**ATOX1 Copper transport protein ATOX1 in Felis catus**

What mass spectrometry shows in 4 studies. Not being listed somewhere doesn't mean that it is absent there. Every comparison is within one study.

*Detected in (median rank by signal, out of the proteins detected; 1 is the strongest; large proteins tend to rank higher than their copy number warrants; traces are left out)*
- urine: no. 48 of 200 (1 study)
- connective tissue: no. 330 of 1800 (1 study)
- skeletal muscle: no. 500 of 2100 (1 study)
- blood serum: no. 590 of 1600 (1 study)
- oocytes: no. 950 of 3200 (1 study)